Salmo salar LOC106613587 (Antithrombin-III-like)

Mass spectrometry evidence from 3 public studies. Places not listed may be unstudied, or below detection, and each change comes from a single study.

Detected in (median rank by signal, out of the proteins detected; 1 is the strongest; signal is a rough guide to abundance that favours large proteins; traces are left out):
blood plasma	#100 of 370 (1 study)
blood serum	#150 of 440 (1 study)
pituitary gland	#1100 of 9400 (1 study)
telencephalon	#2800 of 9700 (1 study)
medulla oblongata	#3600 of 9100 (1 study)
optic tectum	#3900 of 9400 (1 study)
cerebellum	#4100 of 9300 (1 study)